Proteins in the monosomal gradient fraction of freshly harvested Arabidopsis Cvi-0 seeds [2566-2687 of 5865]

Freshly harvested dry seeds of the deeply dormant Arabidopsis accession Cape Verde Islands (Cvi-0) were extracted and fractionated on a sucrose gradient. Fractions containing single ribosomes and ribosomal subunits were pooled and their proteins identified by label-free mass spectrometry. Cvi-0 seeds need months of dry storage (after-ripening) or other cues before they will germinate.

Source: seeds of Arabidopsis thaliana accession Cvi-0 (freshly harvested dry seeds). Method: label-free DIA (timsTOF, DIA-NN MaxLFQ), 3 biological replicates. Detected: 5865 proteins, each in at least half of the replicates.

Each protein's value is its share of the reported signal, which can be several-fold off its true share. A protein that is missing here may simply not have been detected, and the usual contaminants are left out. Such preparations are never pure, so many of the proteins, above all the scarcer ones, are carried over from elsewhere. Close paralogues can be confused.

2566. SHM1 Serine hydroxymethyltransferase 1, mitochondrial; 26 ppm, usual location: mitochondrion and cytoplasm
2567. RABC2A Ras-related protein RABC2a; 26 ppm, usual location: cell membrane and cytoplasm
2568. CPEFG Elongation factor G, chloroplastic; 26 ppm, usual location: plastid and chloroplast
2569. SHM2 Serine hydroxymethyltransferase 2, mitochondrial; 26 ppm, usual location: mitochondrion
2570. At3g12180 Protein cornichon homolog 1; 26 ppm, usual location: membrane
2571. RBCS-1B Ribulose bisphosphate carboxylase small subunit 1B, chloroplastic; 26 ppm, detected in 2 of 3, usual location: plastid and chloroplast
2572. OTU1 At2g28120/F24D13.9; 26 ppm, detected in 2 of 3
2573. T32B20.g Tetratricopeptide repeat (TPR)-like superfamily protein; 26 ppm
2574. At4g16800 Probable enoyl-CoA hydratase 2, mitochondrial; 26 ppm, usual location: mitochondrion
2575. At5g53140 Probable protein phosphatase 2C 76; 26 ppm
2576. THY-1 Bifunctional dihydrofolate reductase-thymidylate synthase 1; 26 ppm
2577. F26K24.24 F26K24.24 protein; 26 ppm
2578. CATHB3 Cathepsin B-like protease 3; 26 ppm, usual location: vacuole
2579. NUP160 Nuclear pore complex protein NUP160; 26 ppm, usual location: nucleus and nuclear pore complex
2580. APUM5 Pumilio homolog 5; 26 ppm, usual location: cytoplasm
2581. At1g17620 At1g17620/F11A6_23; 26 ppm, detected in 2 of 3
2582. At2g34970 Translation initiation factor eIF2B subunit epsilon; 26 ppm
2583. SSL4 Protein STRICTOSIDINE SYNTHASE-LIKE 4; 26 ppm, usual location: vacuole
2584. FXG1 Alpha-L-fucosidase 3; 26 ppm, detected in 2 of 3, usual location: secreted and extracellular space
2585. At1g25375 Metallo-hydrolase/oxidoreductase superfamily protein; 26 ppm, detected in 2 of 3
2586. ICU11 2-oxoglutarate and iron-dependent oxygenase domain-containing protein ICU11; 26 ppm, detected in 2 of 3, usual location: nucleus and nucleoplasm
2587. CPN10-2 10 kDa chaperonin 2, chloroplastic; 26 ppm, usual location: plastid and chloroplast
2588. At4g33760 Aspartate--tRNA ligase, chloroplastic/mitochondrial; 26 ppm, usual location: plastid and chloroplast
2589. RPS26C Small ribosomal subunit protein eS26x; 26 ppm
2590. SMT3 24-methylenesterol C-methyltransferase 3; 26 ppm, usual location: membrane
2591. SPS1 Sucrose-phosphate synthase 1; 26 ppm
2592. FAO1 Long-chain-alcohol oxidase FAO1; 26 ppm, usual location: membrane
2593. PDP3 PWWP domain-containing protein 3; 26 ppm, usual location: nucleus
2594. CITRX Thioredoxin-like protein CITRX, chloroplastic; 26 ppm, usual location: plastid and chloroplast
2595. At4g10480 Nascent polypeptide-associated complex subunit alpha-like protein 4; 26 ppm
2596. TRS120 Trafficking protein particle complex II-specific subunit 120 homolog; 26 ppm, usual location: Golgi and early endosome
2597. At1g60420 Probable nucleoredoxin 1; 25 ppm
2598. DEGP2 Protease Do-like 2, chloroplastic; 25 ppm, usual location: plastid and chloroplast
2599. PFP-ALPHA1 Pyrophosphate--fructose 6-phosphate 1-phosphotransferase subunit alpha 1; 25 ppm, detected in 2 of 3, usual location: cytoplasm
2600. CXXS1 Thioredoxin-like protein CXXS1; 25 ppm, usual location: cytoplasm
2601. At1g32220 Uncharacterized protein At1g32220, chloroplastic; 25 ppm, usual location: plastid and chloroplast
2602. PSRP2 Small ribosomal subunit protein cS22; 25 ppm, usual location: plastid and chloroplast
2603. At2g43770 At2g43770; 25 ppm
2604. P4H3 Probable prolyl 4-hydroxylase 3; 25 ppm, detected in 2 of 3, usual location: endoplasmic reticulum
2605. DL3505W At4g14930; 25 ppm
2606. MCD7.8 Pyruvate kinase; 25 ppm
2607. RABA1B Ras-related protein RABA1b; 25 ppm, usual location: cell membrane
2608. NAA10 N-terminal acetyltransferase A complex catalytic subunit NAA10; 25 ppm, detected in 2 of 3
2609. NDA2 Internal alternative NAD(P)H-ubiquinone oxidoreductase A2, mitochondrial; 25 ppm, usual location: mitochondrion and peroxisome
2610. F8D20.260 At4g35750; 25 ppm
2611. At1g21370 Transmembrane protein; 25 ppm, detected in 2 of 3
2612. GLCNAC1PUT2/GLCNAC1PUT1 UDP-N-acetylglucosamine diphosphorylase 2; 25 ppm, usual location: cytoplasm
2613. HPD 4-hydroxyphenylpyruvate dioxygenase; 25 ppm, usual location: cytoplasm
2614. LWD2/LWD1 WD repeat-containing protein LWD2; 25 ppm
2615. VHA-F V-type proton ATPase subunit F; 25 ppm, detected in 2 of 3, usual location: vacuole
2616. EIF(ISO)4G2 Eukaryotic translation initiation factor isoform 4G-2; 25 ppm
2617. At4g10430 TMPIT-like protein; 25 ppm, detected in 2 of 3
2618. Mge2 GrpE protein homolog 2, mitochondrial; 25 ppm, usual location: mitochondrion
2619. CBSDUF6 DUF21 domain-containing protein At4g33700; 25 ppm, usual location: membrane
2620. AGD5 ADP-ribosylation factor GTPase-activating protein AGD5; 25 ppm, usual location: Golgi and endosome
2621. PSD Exportin-T; 25 ppm, usual location: nucleus and cytoplasm
2622. GID8 Protein GID8 homolog; 25 ppm, usual location: cytoplasm
2623. UGE5 UDP-glucose 4-epimerase 5; 25 ppm
2624. NOL Chlorophyll(ide) b reductase NOL, chloroplastic; 25 ppm, detected in 2 of 3, usual location: plastid and chloroplast
2625. AKHSDH2 Bifunctional aspartokinase/homoserine dehydrogenase 2, chloroplastic; 25 ppm, usual location: plastid and chloroplast
2626. RP2 Pyruvate, phosphate dikinase regulatory protein 2; 25 ppm, usual location: cytoplasm
2627. TMN5 Transmembrane 9 superfamily member 5; 25 ppm, usual location: endosome membrane and Golgi
2628. CDI Protein CDI; 25 ppm, usual location: cytoplasm and cytosol
2629. TBL16 Protein trichome birefringence-like 16; 25 ppm, usual location: membrane
2630. At1g09920 Expressed protein; 25 ppm, detected in 2 of 3
2631. PCP-LIKE Small nuclear ribonucleoprotein E; 25 ppm
2632. IMPA9 Importin subunit alpha-9; 25 ppm, usual location: nucleus
2633. CBF5 H/ACA ribonucleoprotein complex subunit 4; 25 ppm, detected in 2 of 3, usual location: nucleus and nucleolus
2634. STR2 Thiosulfate/3-mercaptopyruvate sulfurtransferase 2; 25 ppm, usual location: cytoplasm
2635. ECA3 Calcium-transporting ATPase 3, endoplasmic reticulum-type; 25 ppm, usual location: Golgi and endosome membrane
2636. STY8 Serine/threonine-protein kinase STY8; 25 ppm, usual location: cytoplasm and cytosol
2637. ATG101 Autophagy-related protein 101; 25 ppm, usual location: cytoplasmic vesicle and autophagosome
2638. CPK21 Calcium-dependent protein kinase 21; 25 ppm, usual location: cell membrane
2639. At3g47300 SelT-like protein; 25 ppm, detected in 2 of 3
2640. At1g29980 Uncharacterized protein T1P2.9; 25 ppm
2641. SEC23A Protein transport protein SEC23 A; 25 ppm, usual location: cytoplasmic vesicle and copii-coated vesicle membrane
2642. BON2 Protein BONZAI 2; 25 ppm, usual location: cell membrane
2643. RDP1 Ribosome assembly factor mrt4; 25 ppm, detected in 2 of 3
2644. LPP3 Putative lipid phosphate phosphatase 3, chloroplastic; 25 ppm, detected in 2 of 3, usual location: plastid and chloroplast
2645. UCH2 Ubiquitin carboxyl-terminal hydrolase 2; 25 ppm, usual location: nucleus and cytoplasm
2646. PRP19A Pre-mRNA-processing factor 19 homolog 1; 25 ppm, usual location: nucleus
2647. PXN Peroxisomal nicotinamide adenine dinucleotide carrier; 25 ppm, detected in 2 of 3, usual location: glyoxysome membrane
2648. CALS10 Callose synthase 10; 25 ppm, usual location: cell membrane
2649. NUDT15 Nudix hydrolase 15, mitochondrial; 25 ppm, detected in 2 of 3, usual location: mitochondrion
2650. PH1 Pleckstrin homology domain-containing protein 1; 25 ppm, detected in 2 of 3, usual location: cytoplasm
2651. At1g76590 At1g76590; 25 ppm
2652. At1g05720 Selenoprotein F; 25 ppm
2653. T19K24.16 At5g44730; 25 ppm
2654. MKP11.12 Protein prenylyltransferase superfamily protein; 25 ppm
2655. DECOY Large ribosomal subunit protein mL46; 25 ppm
2656. SNF4 Sucrose nonfermenting 4-like protein; 25 ppm, usual location: nucleus and cytoplasm
2657. At4g30310 FGGY carbohydrate kinase domain-containing protein; 25 ppm
2658. CUL3A Cullin-3A; 24 ppm
2659. ERDJ3B DnaJ protein ERDJ3B; 24 ppm, detected in 2 of 3, usual location: endoplasmic reticulum
2660. F2N1.39-01 Chitinase domain-containing protein 1; 24 ppm
2661. NUP85 Nuclear pore complex protein NUP85; 24 ppm, usual location: nucleus and nuclear pore complex
2662. PK Pyridoxal kinase; 24 ppm, detected in 2 of 3
2663. RABG3E Ras-related protein RABG3e; 24 ppm, detected in 2 of 3, usual location: cell membrane
2664. GAUT7 Probable galacturonosyltransferase 7; 24 ppm, detected in 2 of 3, usual location: Golgi
2665. At1g16080 Nuclear protein; 24 ppm
2666. At5g19050 Alpha/beta-Hydrolases superfamily protein; 24 ppm
2667. PIRL8 Plant intracellular Ras-group-related LRR protein 8; 24 ppm
2668. SCPL50 Serine carboxypeptidase-like 50; 24 ppm, usual location: secreted
2669. At5g25770 Alpha/beta-Hydrolases superfamily protein; 24 ppm
2670. MSJ1.26 DNA polymerase V family; 24 ppm
2671. EXO84C Exocyst complex component EXO84C; 24 ppm, detected in 2 of 3
2672. PEX11C Peroxisomal membrane protein 11C; 24 ppm, usual location: peroxisome
2673. ATG8B Autophagy-related protein 8b; 24 ppm, usual location: cytoplasmic vesicle and autophagosome membrane
2674. CYSD1 Bifunctional L-3-cyanoalanine synthase/cysteine synthase D1; 24 ppm, usual location: cytoplasm
2675. SEC10b Exocyst complex component SEC10b; 24 ppm, usual location: cytoplasm and cytosol
2676. At5g03810/At5g03820 GDSL esterase/lipase At5g03810; 24 ppm, usual location: secreted
2677. ALA3 Phospholipid-transporting ATPase 3; 24 ppm, usual location: Golgi and endoplasmic reticulum
2678. ARID4 AT-rich interactive domain-containing protein 4; 24 ppm, usual location: nucleus
2679. MUR3 Xyloglucan galactosyltransferase MUR3; 24 ppm, usual location: Golgi
2680. LYSA2 Diaminopimelate decarboxylase 2, chloroplastic; 24 ppm, usual location: plastid and chloroplast
2681. At1g30630 Coatomer subunit epsilon-1; 24 ppm, usual location: cytoplasm and Golgi
2682. FTSZ2-1 Cell division protein FtsZ homolog 2-1, chloroplastic; 24 ppm, usual location: plastid and chloroplast
2683. PFP-BETA2 Pyrophosphate--fructose 6-phosphate 1-phosphotransferase subunit beta 2; 24 ppm, usual location: cytoplasm
2684. UBC35/UBC36 Ubiquitin-conjugating enzyme E2 35; 24 ppm
2685. At5g65350 Histone H3-like 5; 24 ppm, usual location: nucleus and chromosome
2686. DRM1 Dormancy-associated protein 1; 24 ppm
2687. GLP4 Germin-like protein subfamily 2 member 1; 24 ppm, detected in 2 of 3, usual location: secreted and extracellular space